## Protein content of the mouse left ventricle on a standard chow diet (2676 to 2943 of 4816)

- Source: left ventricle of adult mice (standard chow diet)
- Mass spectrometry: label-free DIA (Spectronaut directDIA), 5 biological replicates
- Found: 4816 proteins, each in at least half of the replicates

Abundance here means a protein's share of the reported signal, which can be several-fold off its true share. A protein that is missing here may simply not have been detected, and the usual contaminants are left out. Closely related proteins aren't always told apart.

| rank | gene | protein id | description | amount (ppm) |
| --- | --- | --- | --- | --- |
| 2676 | Abcb11 | Q9QY30 | Bile salt export pump | 6.7 |
| 2677 | Ostc | Q78XF5 | Oligosaccharyltransferase complex subunit OSTC | 6.7 |
| 2678 | Lyrm2 | Q8R033 | LYR motif-containing protein 2 | 6.7 |
| 2679 | Otub1 | Q7TQI3 | Ubiquitin thioesterase OTUB1 | 6.7 |
| 2680 | Otud4 | B2RRE7 | OTU domain-containing protein 4 | 6.7 |
| 2681 | Otud6b | Q8K2H2 | Deubiquitinase OTUD6B | 6.7 |
| 2682 | Plcb4 | Q91UZ1 | 1-phosphatidylinositol 4,5-bisphosphate phosphodiesterase | 6.7 |
| 2683 | Arih1 | Q9Z1K5 | E3 ubiquitin-protein ligase ARIH1 | 6.7 |
| 2684 | Itgb1bp2 | Q9R000 | Integrin beta-1-binding protein 2 | 6.7 |
| 2685 | Snapin | Q9Z266 | SNARE-associated protein Snapin | 6.7 |
| 2686 | Osbpl8 | B9EJ86 | Oxysterol-binding protein-related protein 8 | 6.7 |
| 2687 | Ptcd2 | Q8R3K3 | Pentatricopeptide repeat-containing protein 2, mitochondrial | 6.6 |
| 2688 | Thnsl1 | Q8BH55 | Threonine synthase-like 1 | 6.6 |
| 2689 | Gca | Q8VC88 | Grancalcin | 6.6 |
| 2690 | Rabggtb | P53612 | Geranylgeranyl transferase type-2 subunit beta | 6.6 |
| 2691 | Cog6 | Q8R3I3 | Conserved oligomeric Golgi complex subunit 6 | 6.6 |
| 2692 | Mark3 | Q03141 | MAP/microtubule affinity-regulating kinase 3 | 6.6 |
| 2693 | Steap3 | Q8CI59 | Metalloreductase STEAP3 | 6.6 |
| 2694 | Tbcc | Q8VCN9 | Tubulin-specific chaperone C | 6.6 |
| 2695 | Stt3b | Q3TDQ1 | Dolichyl-diphosphooligosaccharide--protein glycosyltransferase subunit STT3B | 6.6 |
| 2696 | Gripap1 | A2AEW8 | GRIP1 associated protein 1 | 6.6 |
| 2697 | Myh8 | P13542 | Myosin-8 | 6.6 |
| 2698 | Pex16 | Q91XC9 | Peroxisomal membrane protein PEX16 | 6.6 |
| 2699 | Uqcc3 | Q8K2T4 | Ubiquinol-cytochrome-c reductase complex assembly factor 3 | 6.6 |
| 2700 | Apbb1 | Q9QXJ1 | Amyloid beta precursor protein binding family B member 1 | 6.6 |
| 2701 | Nudt4 | Q8R2U6 | Diphosphoinositol polyphosphate phosphohydrolase 2 | 6.6 |
| 2702 | Myo1b | P46735 | Unconventional myosin-Ib | 6.6 |
| 2703 | Vps39 | Q8R5L3 | Vam6/Vps39-like protein | 6.6 |
| 2704 | Ube2o | Q6ZPJ3 | (E3-independent) E2 ubiquitin-conjugating enzyme UBE2O | 6.6 |
| 2705 | Ppm1g | Q61074 | Protein phosphatase 1G | 6.6 |
| 2706 | Tamm41 | Q3TUH1 | Phosphatidate cytidylyltransferase, mitochondrial | 6.6 |
| 2707 | Srrt | Q99MR6 | Serrate RNA effector molecule homolog | 6.5 |
| 2708 | RtcA | Q9D7H3 | RNA 3'-terminal phosphate cyclase | 6.5 |
| 2709 | Lyn | P25911 | Tyrosine-protein kinase Lyn | 6.5 |
| 2710 | Gltp | Q9JL62 | Glycolipid transfer protein | 6.5 |
| 2711 | Fkbp7 | O54998 | Peptidyl-prolyl cis-trans isomerase FKBP7 | 6.5 |
| 2712 | Ate1 | Q9Z2A5 | Arginyl-tRNA--protein transferase 1 | 6.5 |
| 2713 | Rpe | Q8VEE0 | Ribulose-phosphate 3-epimerase | 6.5 |
| 2714 | Chrne | P20782 | Acetylcholine receptor subunit epsilon | 6.5 |
| 2715 | Hsd17b12 | O70503 | Very-long-chain 3-oxoacyl-CoA reductase | 6.5 |
| 2716 | P4ha1 | Q60715 | Prolyl 4-hydroxylase subunit alpha-1 | 6.5 |
| 2717 | Rabif | Q91X96 | Guanine nucleotide exchange factor MSS4 | 6.5 |
| 2718 | Rbms2 | Q8VC70 | RNA-binding motif, single-stranded-interacting protein 2 | 6.5 |
| 2719 | Ddx23 | D3Z0M9 | RNA helicase | 6.5 |
| 2720 | Ndufaf8 | A2AMZ4 | NADH dehydrogenase [ubiquinone] 1 alpha subcomplex assembly factor 8 | 6.5 |
| 2721 | C4b | P01029 | Complement C4-B | 6.5 |
| 2722 | Plbd1 | Q8VCI0 | Phospholipase B-like 1 | 6.5 |
| 2723 | Prpf8 | Q99PV0 | Pre-mRNA-processing-splicing factor 8 | 6.5 |
| 2724 | Epm2a | Q9WUA5 | Laforin | 6.5 |
| 2725 | Man2c1 | Q91W89 | Alpha-mannosidase 2C1 | 6.5 |
| 2726 | Emc10 | Q3TAS6 | ER membrane protein complex subunit 10 | 6.4 |
| 2727 | Pbxip1 | Q3TVI8 | Pre-B-cell leukemia transcription factor-interacting protein 1 | 6.4 |
| 2728 | Sirt4 | Q8R216 | NAD-dependent protein lipoamidase sirtuin-4, mitochondrial | 6.4 |
| 2729 | Vps18 | Q8R307 | Vacuolar protein sorting-associated protein 18 homolog | 6.4 |
| 2730 | Dnajc3 | Q91YW3 | DnaJ homolog subfamily C member 3 | 6.4 |
| 2731 | Lyz2 | P08905 | Lysozyme C-2 | 6.4 |
| 2732 | Cpa3 | P15089 | Mast cell carboxypeptidase A | 6.4 |
| 2733 | Dcun1d1 | Q9QZ73 | DCN1-like protein 1 | 6.4 |
| 2734 | Pam | P97467 | Peptidyl-glycine alpha-amidating monooxygenase | 6.4 |
| 2735 | Wnk1 | P83741 | Serine/threonine-protein kinase WNK1 | 6.4 |
| 2736 | Mt2 | P02798 | Metallothionein-2 | 6.4 |
| 2737 | Slain2 | Q8CI08 | SLAIN motif-containing protein 2 | 6.4 |
| 2738 | Hs1bp3 | Q3TC93 | HCLS1-binding protein 3 | 6.4 |
| 2739 | Ubfd1 | Q78JW9 | Ubiquitin domain-containing protein UBFD1 | 6.4 |
| 2740 | Ptgis | O35074 | Prostacyclin synthase | 6.4 |
| 2741 | Asb2 | Q8K0L0 | Ankyrin repeat and SOCS box protein 2 | 6.4 |
| 2742 | Rpa1 | Q8VEE4 | Replication protein A 70 kDa DNA-binding subunit | 6.3 |
| 2743 | Copz1 | P61924 | Coatomer subunit zeta-1 | 6.3 |
| 2744 | Itga5 | P11688 | Integrin alpha-5 | 6.3 |
| 2745 | Slc27a4 | Q91VE0 | Long-chain fatty acid transport protein 4 | 6.3 |
| 2746 | Sec11a | Q9R0P6 | Signal peptidase complex catalytic subunit SEC11A | 6.3 |
| 2747 | Endod1 | Q8C522 | Endonuclease domain-containing 1 protein | 6.3 |
| 2748 | Saraf | Q8R3Q0 | Store-operated calcium entry-associated regulatory factor | 6.3 |
| 2749 | Bzw1 | Q9CQC6 | eIF5-mimic protein 2 | 6.3 |
| 2750 | Ncstn | P57716 | Nicastrin | 6.3 |
| 2751 | Srm | Q64674 | Spermidine synthase | 6.3 |
| 2752 | Fam98b | Q80VD1 | Protein FAM98B | 6.3 |
| 2753 | Ap3m1 | Q9JKC8 | AP-3 complex subunit mu-1 | 6.3 |
| 2754 | Ppat | Q8CIH9 | Amidophosphoribosyltransferase | 6.2 |
| 2755 | Aprt | P08030 | Adenine phosphoribosyltransferase | 6.2 |
| 2756 | Slc9a6 | A1L3P4 | Sodium/hydrogen exchanger 6 | 6.2 |
| 2757 | Lhpp | Q9D7I5 | Phospholysine phosphohistidine inorganic pyrophosphate phosphatase | 6.2 |
| 2758 | Abhd12 | Q99LR1 | Lysophosphatidylserine lipase ABHD12 | 6.2 |
| 2759 | Sumo1 | P63166 | Small ubiquitin-related modifier 1 | 6.2 |
| 2760 | Nudt9 | Q8BVU5 | ADP-ribose pyrophosphatase, mitochondrial | 6.2 |
| 2761 | Ldhd | Q7TNG8 | Probable D-lactate dehydrogenase, mitochondrial | 6.2 |
| 2762 | Atxn2l | Q7TQH0 | Ataxin-2-like protein | 6.2 |
| 2763 | Rnf213 | E9Q555 | E3 ubiquitin-protein ligase RNF213 | 6.2 |
| 2764 | Stxbp1 | O08599 | Syntaxin-binding protein 1 | 6.2 |
| 2765 | Lrrc1 | Q80VQ1 | Leucine-rich repeat-containing protein 1 | 6.2 |
| 2766 | Aip | O08915 | AH receptor-interacting protein | 6.1 |
| 2767 | Efr3a | Q8BG67 | Protein EFR3 homolog A | 6.1 |
| 2768 | Miga2 | Q8BK03 | Mitoguardin 2 | 6.1 |
| 2769 | Cope | O89079 | Coatomer subunit epsilon | 6.1 |
| 2770 | Gga2 | Q6P5E6 | ADP-ribosylation factor-binding protein GGA2 | 6.1 |
| 2771 | Lamtor3 | O88653 | Ragulator complex protein LAMTOR3 | 6.1 |
| 2772 | Cd99l2 | Q8BIF0 | CD99 antigen-like protein 2 | 6.1 |
| 2773 | Ubtf | A2AWT5 | Upstream binding transcription factor, RNA polymerase I | 6.1 |
| 2774 | Mrpl30 | Q9D7N6 | Large ribosomal subunit protein uL30m | 6.1 |
| 2775 | Nck1 | Q99M51 | SH2/SH3 adapter protein Nck1 | 6.1 |
| 2776 | Usp15 | Q8R5H1 | Ubiquitin carboxyl-terminal hydrolase 15 | 6.1 |
| 2777 | Rwdd1 | Q9CQK7 | RWD domain-containing protein 1 | 6.1 |
| 2778 | Fn3krp | Q8K274 | Ketosamine-3-kinase | 6.1 |
| 2779 | Snrpa | Q62189 | U1 small nuclear ribonucleoprotein A | 6.1 |
| 2780 | Ppic | P30412 | Peptidyl-prolyl cis-trans isomerase C | 6.1 |
| 2781 | Cyp27a1 | Q9DBG1 | Sterol 26-hydroxylase, mitochondrial | 6 |
| 2782 | Prkra | Q9WTX2 | Interferon-inducible double-stranded RNA-dependent protein kinase activator A | 6 |
| 2783 | Dcaf11 | Q91VU6 | DDB1- and CUL4-associated factor 11 | 6 |
| 2784 | Coa5 | Q99M07 | Cytochrome c oxidase assembly factor 5 | 6 |
| 2785 | Magohb | A0A023T778 | Mago homolog B, exon junction complex core component | 6 |
| 2786 | Stat2 | Q9WVL2 | Signal transducer and activator of transcription 2 | 6 |
| 2787 | Trappc9 | Q3U0M1 | Trafficking protein particle complex subunit 9 | 6 |
| 2788 | Gab1 | Q9QYY0 | GRB2-associated-binding protein 1 | 6 |
| 2789 | Cbx1 | P83917 | Chromobox protein homolog 1 | 6 |
| 2790 | Emc3 | Q99KI3 | ER membrane protein complex subunit 3 | 6 |
| 2791 | Sf3b3 | Q921M3 | Splicing factor 3B subunit 3 | 6 |
| 2792 | Ado | Q6PDY2 | 2-aminoethanethiol dioxygenase | 6 |
| 2793 | Eef1akmt1 | Q9CY45 | EEF1A lysine methyltransferase 1 | 6 |
| 2794 | Hypk | Q9CR41 | Huntingtin-interacting protein K | 6 |
| 2795 | H2-Q10 | P01898 | H-2 class I histocompatibility antigen, Q10 alpha chain | 6 |
| 2796 | Sel1l | Q9Z2G6 | Protein sel-1 homolog 1 | 6 |
| 2797 | Snx27 | Q3UHD6 | Sorting nexin-27 | 6 |
| 2798 | Fyttd1 | Q91Z49 | UAP56-interacting factor | 6 |
| 2799 | Stat1 | P42225 | Signal transducer and activator of transcription 1 | 6 |
| 2800 | Tm9sf3 | Q9ET30 | Transmembrane 9 superfamily member 3 | 6 |
| 2801 | Sec63 | Q8VHE0 | Translocation protein SEC63 homolog | 6 |
| 2802 | Ppm1f | Q8CGA0 | Protein phosphatase 1F | 6 |
| 2803 | Prkd2 | Q8BZ03 | Serine/threonine-protein kinase D2 | 5.9 |
| 2804 | Eif2s3y | Q9Z0N2 | Eukaryotic translation initiation factor 2 subunit 3, Y-linked | 5.9 |
| 2805 | Smyd2 | Q8R5A0 | N-lysine methyltransferase SMYD2 | 5.9 |
| 2806 | Adam9 | Q61072 | Disintegrin and metalloproteinase domain-containing protein 9 | 5.9 |
| 2807 | Antxr2 | Q6DFX2 | Anthrax toxin receptor 2 | 5.9 |
| 2808 | Clns1a | Q923F1 | Methylosome subunit pICln | 5.9 |
| 2809 | Ube2i | P63280 | SUMO-conjugating enzyme UBC9 | 5.9 |
| 2810 | Rab3ip | Q68EF0 | Rab-3A-interacting protein | 5.9 |
| 2811 | Col11a1 | Q61245 | Collagen alpha-1(XI) chain | 5.9 |
| 2812 | Fam120c | Q8C3F2 | Constitutive coactivator of PPAR-gamma-like protein 2 | 5.9 |
| 2813 | Sparc | P07214 | SPARC | 5.9 |
| 2814 | Ago1 | Q8CJG1 | Protein argonaute-1 | 5.9 |
| 2815 | Stat5b | P42232 | Signal transducer and activator of transcription 5B | 5.9 |
| 2816 | Tial1 | P70318 | Nucleolysin TIAR | 5.9 |
| 2817 | Pef1 | Q8BFY6 | Peflin | 5.9 |
| 2818 | Ppp2r5c | Q60996 | Serine/threonine-protein phosphatase 2A 56 kDa regulatory subunit gamma isoform | 5.9 |
| 2819 | Nppa | P05125 | Natriuretic peptides A | 5.9 |
| 2820 | Polr2b | Q8CFI7 | DNA-directed RNA polymerase II subunit RPB2 | 5.9 |
| 2821 | Rer1 | Q9CQU3 | Protein RER1 | 5.9 |
| 2822 | L3hypdh | Q9CXA2 | Trans-L-3-hydroxyproline dehydratase | 5.9 |
| 2823 | Pm20d1 | Q8C165 | N-fatty-acyl-amino acid synthase/hydrolase PM20D1 | 5.8 |
| 2824 | Col4a4 | Q9QZR9 | Collagen alpha-4(IV) chain | 5.8 |
| 2825 | Dpy30 | Q99LT0 | Protein dpy-30 homolog | 5.8 |
| 2826 | Rab9a | Q9R0M6 | Ras-related protein Rab-9A | 5.8 |
| 2827 | Pex14 | Q9R0A0 | Peroxisomal membrane protein PEX14 | 5.8 |
| 2828 | Nek7 | Q9ES74 | Serine/threonine-protein kinase Nek7 | 5.8 |
| 2829 | Sf3a3 | Q9D554 | Splicing factor 3A subunit 3 | 5.8 |
| 2830 | Rabgap1l | A6H6A9 | Rab GTPase-activating protein 1-like | 5.8 |
| 2831 | Itm2b | O89051 | Integral membrane protein 2B | 5.8 |
| 2832 | Mrpl51 | Q9CPY1 | Large ribosomal subunit protein mL51 | 5.8 |
| 2833 | Hemk2 | Q6SKR2 | Methyltransferase HEMK2 | 5.8 |
| 2834 | Fdps | Q920E5 | Farnesyl pyrophosphate synthase | 5.8 |
| 2835 | Dcaf8 | Q8N7N5 | DDB1- and CUL4-associated factor 8 | 5.8 |
| 2836 | Tmem167a | Q9CR64 | Protein kish-A | 5.8 |
| 2837 | Agps | Q8C0I1 | Alkyldihydroxyacetonephosphate synthase, peroxisomal | 5.8 |
| 2838 | Kif1c | O35071 | Kinesin-like protein KIF1C | 5.8 |
| 2839 | Safb | D3YXK2 | Scaffold attachment factor B1 | 5.8 |
| 2840 | Ppp6c | Q9CQR6 | Serine/threonine-protein phosphatase 6 catalytic subunit | 5.8 |
| 2841 | Vamp8 | O70404 | Vesicle-associated membrane protein 8 | 5.8 |
| 2842 | Usp24 | B1AY13 | Ubiquitin carboxyl-terminal hydrolase 24 | 5.8 |
| 2843 | Tomm70 | Q9CZW5 | Mitochondrial import receptor subunit TOM70 | 5.8 |
| 2844 | Srsf10 | Q9R0U0 | Serine/arginine-rich splicing factor 10 | 5.8 |
| 2845 | Itih1 | Q61702 | Inter-alpha-trypsin inhibitor heavy chain H1 | 5.8 |
| 2846 | Gtf2i | Q9ESZ8 | General transcription factor II-I | 5.8 |
| 2847 | Mup20 | Q5FW60 | Major urinary protein 20 | 5.8 |
| 2848 | Nme3 | Q9WV85 | Nucleoside diphosphate kinase 3 | 5.8 |
| 2849 | Sae1 | Q9R1T2 | SUMO-activating enzyme subunit 1 | 5.7 |
| 2850 | Smco1 | Q8CEZ1 | Single-pass membrane and coiled-coil domain-containing protein 1 | 5.7 |
| 2851 | Mrpl48 | A0A140LHT6 | Mitochondrial ribosomal protein L48 | 5.7 |
| 2852 | Nek9 | Q8K1R7 | Serine/threonine-protein kinase Nek9 | 5.7 |
| 2853 | Smim12 | Q78RX3 | Small integral membrane protein 12 | 5.7 |
| 2854 | Sdcbp | O08992 | Syntenin-1 | 5.7 |
| 2855 | Ctsa | P16675 | Lysosomal protective protein | 5.7 |
| 2856 | Eif4e3 | Q9DBB5 | Eukaryotic translation initiation factor 4E type 3 | 5.7 |
| 2857 | Itih3 | Q61704 | Inter-alpha-trypsin inhibitor heavy chain H3 | 5.7 |
| 2858 | Vps45 | P97390 | Vacuolar protein sorting-associated protein 45 | 5.7 |
| 2859 | Arglu1 | Q3UL36 | Arginine and glutamate-rich protein 1 | 5.7 |
| 2860 | Dnajc5 | P60904 | DnaJ homolog subfamily C member 5 | 5.7 |
| 2861 | Gfod1 | Q3UHD2 | Glucose-fructose oxidoreductase domain-containing protein 1 | 5.7 |
| 2862 | Ly6a | P05533 | Lymphocyte antigen 6A-2/6E-1 | 5.7 |
| 2863 | Npc1 | O35604 | NPC intracellular cholesterol transporter 1 | 5.7 |
| 2864 | Mrpl57 | Q9CQF8 | Large ribosomal subunit protein mL63 | 5.7 |
| 2865 | Plbd2 | Q3TCN2 | Putative phospholipase B-like 2 | 5.7 |
| 2866 | Chil3 | O35744 | Chitinase-like protein 3 | 5.7 |
| 2867 | Srp14 | P16254 | Signal recognition particle 14 kDa protein | 5.7 |
| 2868 | Mtor | Q9JLN9 | Serine/threonine-protein kinase mTOR | 5.7 |
| 2869 | Scyl2 | Q8CFE4 | SCY1-like protein 2 | 5.6 |
| 2870 | Sra1 | Q80VJ2 | Steroid receptor RNA activator 1 | 5.6 |
| 2871 | Commd10 | Q8JZY2 | COMM domain-containing protein 10 | 5.6 |
| 2872 | Eif6 | O55135 | Eukaryotic translation initiation factor 6 | 5.6 |
| 2873 | Rfk | Q8CFV9 | Riboflavin kinase | 5.6 |
| 2874 | Mkrn2 | Q9ERV1 | E3 ubiquitin-protein ligase makorin-2 | 5.6 |
| 2875 | Myadml2 | Q08AU7 | Myeloid-associated differentiation marker-like protein 2 | 5.6 |
| 2876 | Phka1 | P18826 | Phosphorylase b kinase regulatory subunit alpha, skeletal muscle isoform | 5.6 |
| 2877 | Tm9sf4 | Q8BH24 | Transmembrane 9 superfamily member 4 | 5.6 |
| 2878 | Icam2 | P35330 | Intercellular adhesion molecule 2 | 5.6 |
| 2879 | Srpra | Q9DBG7 | Signal recognition particle receptor subunit alpha | 5.6 |
| 2880 | Ccdc22 | Q9JIG7 | Coiled-coil domain-containing protein 22 | 5.6 |
| 2881 | Gar1 | Q9CY66 | H/ACA ribonucleoprotein complex subunit 1 | 5.6 |
| 2882 | Apod | P51910 | Apolipoprotein D | 5.6 |
| 2883 | Nt5c1a | A3KFX0 | Cytosolic 5'-nucleotidase 1A | 5.6 |
| 2884 | Naa50 | Q6PGB6 | N-alpha-acetyltransferase 50 | 5.6 |
| 2885 | Vps37c | Q8R105 | Vacuolar protein sorting-associated protein 37C | 5.6 |
| 2886 | Ifi211 | P0DOV1 | Interferon-activable protein 211 | 5.5 |
| 2887 | Twf1 | Q91YR1 | Twinfilin-1 | 5.5 |
| 2888 | Fam98a | Q3TJZ6 | Protein FAM98A | 5.5 |
| 2889 | Rgcc | Q9DBX1 | Regulator of cell cycle RGCC | 5.5 |
| 2890 | Trip6 | Q9Z1Y4 | Thyroid receptor-interacting protein 6 | 5.5 |
| 2891 | Rhob | P62746 | Rho-related GTP-binding protein RhoB | 5.5 |
| 2892 | Pex39 | Q9D727 | Peroxisomal biogenesis factor 39 | 5.5 |
| 2893 | Fbxo22 | Q78JE5 | F-box only protein 22 | 5.5 |
| 2894 | Scn5a | Q9JJV9 | Sodium channel protein type 5 subunit alpha | 5.5 |
| 2895 | Gfus | P23591 | GDP-L-fucose synthase | 5.5 |
| 2896 | Niban1 | Q3UW53 | Protein Niban 1 | 5.5 |
| 2897 | Atl3 | Q91YH5 | Atlastin-3 | 5.5 |
| 2898 | Pfdn4 | E9Q6U4 | Prefoldin subunit 4 | 5.5 |
| 2899 | Bles03 | Q8VD62 | UPF0696 protein C11orf68 homolog | 5.5 |
| 2900 | Slc38a3 | Q9DCP2 | Sodium-coupled neutral amino acid transporter 3 | 5.5 |
| 2901 | Skic3 | F8VPK0 | Superkiller complex protein 3 | 5.5 |
| 2902 | Cdc42ep1 | A0A0R4J0S1 | CDC42 effector protein 1 | 5.5 |
| 2903 | Nup205 | B9EJ54 | Nucleoporin 205 | 5.4 |
| 2904 | Mob1a | Q921Y0 | MOB kinase activator 1A | 5.4 |
| 2905 | Exoc2 | Q9D4H1 | Exocyst complex component 2 | 5.4 |
| 2906 | Aifm2 | Q8BUE4 | Ferroptosis suppressor protein 1 | 5.4 |
| 2907 | Itpkb | B2RXC2 | Kinase | 5.4 |
| 2908 | C5 | P06684 | Complement C5 | 5.4 |
| 2909 | Pttg1ip | Q8R143 | Pituitary tumor-transforming gene 1 protein-interacting protein | 5.4 |
| 2910 | Tmem35a | Q9D328 | Novel acetylcholine receptor chaperone | 5.4 |
| 2911 | Pvr | Q8K094 | Poliovirus receptor | 5.4 |
| 2912 | Stambp | Q9CQ26 | STAM-binding protein | 5.4 |
| 2913 | Pkn1 | P70268 | Serine/threonine-protein kinase N1 | 5.4 |
| 2914 | Jagn1 | Q5XKN4 | Protein jagunal homolog 1 | 5.4 |
| 2915 | Lmod3 | E9QA62 | Leiomodin-3 | 5.4 |
| 2916 | Gsta2 | P10648 | Glutathione S-transferase A2 | 5.4 |
| 2917 | Slc25a34 | A2ADF7 | Solute carrier family 25 member 34 | 5.4 |
| 2918 | Uck2 | A0A0A6YXG9 | uridine/cytidine kinase | 5.4 |
| 2919 | Hexb | P20060 | Beta-hexosaminidase subunit beta | 5.4 |
| 2920 | Ppp2r5b | Q6PD28 | Serine/threonine-protein phosphatase 2A 56 kDa regulatory subunit beta isoform | 5.4 |
| 2921 | Gbp6 | A0A0G2JDV3 | Guanylate-binding protein 6 | 5.4 |
| 2922 | Emc8 | O70378 | ER membrane protein complex subunit 8 | 5.4 |
| 2923 | Akap6 | E9Q9K8 | A kinase anchor protein 6 | 5.4 |
| 2924 | Hcfc1 | Q61191 | Host cell factor 1 | 5.4 |
| 2925 | Qsox1 | Q8BND5 | Sulfhydryl oxidase 1 | 5.3 |
| 2926 | Ecm1 | Q61508 | Extracellular matrix protein 1 | 5.3 |
| 2927 | Nrp1 | P97333 | Neuropilin-1 | 5.3 |
| 2928 | Relch | Q148V7 | RAB11-binding protein RELCH | 5.3 |
| 2929 | Ttll12 | Q3UDE2 | Tubulin--tyrosine ligase-like protein 12 | 5.3 |
| 2930 | Hdac2 | P70288 | Histone deacetylase 2 | 5.3 |
| 2931 | Aplp2 | Q60709 | Amyloid beta precursor-like protein 2 | 5.3 |
| 2932 | Cpq | Q9WVJ3 | Carboxypeptidase Q | 5.3 |
| 2933 | Mtrf1l | Q8BJU9 | Peptide chain release factor 1-like, mitochondrial | 5.3 |
| 2934 | Map1s | Q8C052 | Microtubule-associated protein 1S | 5.3 |
| 2935 | Ncln | Q8VCM8 | BOS complex subunit NCLN | 5.3 |
| 2936 | Gmppb | Q8BTZ7 | Mannose-1-phosphate guanylyltransferase catalytic subunit beta | 5.3 |
| 2937 | Rbp7 | Q9EPC5 | Retinoid-binding protein 7 | 5.3 |
| 2938 | Ppp6r1 | Q7TSI3 | Serine/threonine-protein phosphatase 6 regulatory subunit 1 | 5.3 |
| 2939 | F10 | O88947 | Coagulation factor X | 5.3 |
| 2940 | Gstt2 | Q61133 | Glutathione S-transferase theta-2 | 5.3 |
| 2941 | Hacd3 | Q8K2C9 | Very-long-chain (3R)-3-hydroxyacyl-CoA dehydratase 3 | 5.3 |
| 2942 | Birc6 | O88738 | Dual E2 ubiquitin-conjugating enzyme/E3 ubiquitin-protein ligase BIRC6 | 5.3 |
| 2943 | Mrm1 | Q99J25 | rRNA methyltransferase 1, mitochondrial | 5.3 |